== 2-Hydroxy-2-methylbutanoic acid ==

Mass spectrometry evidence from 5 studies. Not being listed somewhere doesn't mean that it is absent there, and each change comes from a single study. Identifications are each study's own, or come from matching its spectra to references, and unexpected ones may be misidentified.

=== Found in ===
  blood plasma (Bos taurus) — 1 study
  uterine fluid (Bos taurus) — 1 study
  blood plasma (Mirounga angustirostris) — 1 study
  blood plasma (Mus musculus) — 1 study
  liver (Mus musculus) — 1 study

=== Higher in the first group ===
  type 1 diabetes (hyperglycemic) vs non-diabetic [blood plasma of non-obese diabetic (NOD) mice]: 2.1-fold (n=30)

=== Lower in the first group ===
  cows with metritis vs cows without metritis, at metritis diagnosis [blood plasma of Holstein dairy cows]: 1.6-fold (n=52)